**Rattus norvegicus Rps3a Small ribosomal subunit protein eS1**

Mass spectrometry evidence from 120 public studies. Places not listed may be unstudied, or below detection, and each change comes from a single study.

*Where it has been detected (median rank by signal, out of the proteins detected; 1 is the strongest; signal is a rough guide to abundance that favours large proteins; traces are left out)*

• blood | rank 24 of 1400 (1 study)
• oligodendrocyte precursor cells | rank 39 of 3400 (1 study)
• thymus | rank 42 of 3800 (1 study)
• INS-1 cells | rank 58 of 5000 (1 study)
• heart primordium | rank 96 of 7200 (1 study)
• INS-1E cells | rank 120 of 6300 (2 studies, 88 to 140)
• primitive heart tube | rank 130 of 7100 (1 study)
• INS-1 832/13 cells | rank 91 of 3200 (1 study)
• cortical neurons | rank 120 of 4700 (1 study)
• bone marrow mesenchymal stromal cells | rank 180 of 7300 (1 study)
• submandibular gland | rank 150 of 4700 (1 study)
• cultured neuronal cells | rank 170 of 6300 (1 study)
• R28 cells | rank 140 of 4200 (1 study)
• spleen | rank 130 of 2600 (1 study)
• RCS cells | rank 150 of 3400 (1 study)
• cardiomyocytes | rank 160 of 3500 (4 studies, 140 to 320)
• NR8383 cells | rank 160 of 3700 (2 studies, 85 to 240)
• cardiac fibroblasts | rank 160 of 2800 (1 study)
• prostate | rank 190 of 3900 (1 study)
• skin | rank 87 of 780 (1 study)
• PC12 cells | rank 210 of 3600 (3 studies, 180 to 300)
• lung | rank 270 of 5100 (3 studies, 220 to 300)
• ovary | rank 190 of 2400 (1 study)
• astrocytes | rank 180 of 2200 (2 studies, 160 to 200)
• glomerulus | rank 330 of 6200 (1 study)
• testis | rank 230 of 3000 (4 studies, 190 to 270)
• kidney tubules | rank 380 of 5900 (1 study)
• atrial cardiomyocytes | rank 330 of 4400 (1 study)
• frontal cortex | rank 390 of 5800 (2 studies, 370 to 410)
• cardiomyocyte-neuron co-culture | rank 260 of 2500 (1 study)
• skeletal muscle | rank 270 of 2600 (2 studies, 260 to 280)
• kidney | rank 340 of 4000 (6 studies, 320 to 560)
• left ventricle | rank 400 of 5400 (1 study)
• primary hepatocytes | rank 260 of 2200 (1 study)
• liver | rank 310 of 3000 (14 studies, middle half 220 to 440)
• biotube graft | rank 220 of 1600 (1 study)
• C6 cells | rank 200 of 1100 (2 studies, 170 to 220)
• NR8383 macrophages | rank 230 of 1300 (1 study)
• neurointermediate lobe of pituitary | rank 570 of 7400 (2 studies, 460 to 680)
• heart left ventricle | rank 390 of 3300 (4 studies, 250 to 930)
• lateral septum | rank 430 of 3800 (1 study)
• right atrium | rank 570 of 5700 (1 study)
• heart ventricle | rank 360 of 2100 (1 study)
• right ventricle | rank 440 of 3200 (2 studies, 360 to 510)
• tendon | rank 120 of 220 (1 study)
• cerebellum molecular layer | rank 590 of 5100 (1 study)
• colon | rank 360 of 1800 (1 study)
• brain | rank 500 of 3200 (9 studies, middle half 370 to 560)
• medial amygdala | rank 610 of 4500 (1 study)
• left atrium | rank 690 of 5600 (1 study)
• muscle | rank 350 of 1400 (1 study)
• hippocampus | rank 610 of 4200 (10 studies, middle half 520 to 780)
• cerebellar white matter | rank 660 of 4900 (1 study)
• medial prefrontal cortex | rank 650 of 4500 (1 study)
• heart | rank 510 of 2100 (14 studies, middle half 400 to 610)
• visual cortex | rank 490 of 1900 (1 study)
• periodontal ligament | rank 280 of 600 (1 study)
• tibialis anterior muscle | rank 300 of 640 (1 study)
• neocortex | rank 690 of 3300 (1 study)
• nucleus accumbens | rank 950 of 5900 (2 studies, 880 to 1000)
• bronchoalveolar lavage fluid | rank 450 of 1100 (1 study)
• trigeminal ganglion | rank 1000 of 4800 (1 study)
• plantaris muscle | rank 490 of 1100 (1 study)
• cochlea | rank 670 of 2000 (1 study)
• spinal cord | rank 1100 of 5500 (4 studies, 380 to 1500)
• cerebrospinal fluid | rank 570 of 990 (1 study)
• spermatids | rank 1200 of 4200 (1 study)
• Sertoli cells | rank 1300 of 4400 (1 study)
• spermatocytes | rank 1400 of 4300 (1 study)
• spinal dorsal horn | rank 870 of 1700 (1 study)
• ependymal cells | rank 740 of 1100 (1 study)

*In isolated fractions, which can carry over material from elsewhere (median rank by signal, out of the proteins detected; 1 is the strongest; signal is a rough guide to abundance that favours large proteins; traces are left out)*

• INS-1E cells, membranes | rank 68 of 9300 (1 study)
• INS-1E cells, nucleus | rank 82 of 9300 (1 study)
• liver, microsomes | rank 97 of 5400 (1 study)
• INS-1E cells, cytoplasm | rank 240 of 6800 (1 study)
• right ventricle, mitochondria | rank 260 of 2500 (1 study)
• forebrain, nucleus | rank 160 of 850 (1 study)
• cultured neuronal cells, culture medium | rank 290 of 2900 (1 study)
• NR8383 cells, culture medium | rank 160 of 780 (1 study)
• hippocampus, synaptosomes | rank 260 of 2100 (1 study)
• PC12 cells, culture medium | rank 230 of 1600 (2 studies, 210 to 250)
• spermatids, manchette | rank 260 of 1700 (1 study)
• brain, synaptic vesicles | rank 350 of 3200 (1 study)
• cardiomyocytes, membranes and myofilaments | rank 260 of 1500 (1 study)
• hippocampus, synaptoneurosomes | rank 460 of 3800 (1 study)
• cultured neurons, membranes | rank 360 of 2300 (1 study)
• frontal cortex, synaptosomes | rank 890 of 6700 (1 study)

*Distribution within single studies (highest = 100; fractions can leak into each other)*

• left ventricle 100, right ventricle 69, right atrium 46, left atrium 34
• liver 100, spleen 72, skeletal muscle 51, kidney 46, down to brain 29
• liver 100, testis 64, kidney 59, brain 38
• fractions of INS-1E cells: nucleus 100, membranes 52, whole 47, cytoplasm 33

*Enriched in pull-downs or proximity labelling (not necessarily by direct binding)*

• AKAP2 immunoprecipitation vs control IgG — anti-AKAP2 immunoprecipitations from primary rat cardiac fibroblasts — quantified only in AKAP2 IP (n=3)
• Lys63-ubiquitin pull-down vs control pull-down — pull-downs from primary rat cortical neuron cultures — 5.8x (n=3)

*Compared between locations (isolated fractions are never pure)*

• brain vs liver — Rattus norvegicus — 2.6x lower (n=3)
• cytoplasm vs total lysate — Rattus norvegicus INS-1E cells — 2x lower (n=3)
• nucleus vs total lysate — Rattus norvegicus INS-1E cells — 2x higher (n=3)
• kidney vs liver — Rattus norvegicus — 1.7x lower (n=3)
• left atrium vs left ventricle — heart tissue of rats — 2.6x lower (n=3)
• liver vs brain — Rattus norvegicus — 3.3x higher (n=8, technical repeats)
• skeletal muscle vs liver, both fresh frozen — Rattus norvegicus — 2.6x lower (n=4)
• testis vs liver, both fresh frozen — Rattus norvegicus — 1.9x lower (n=4)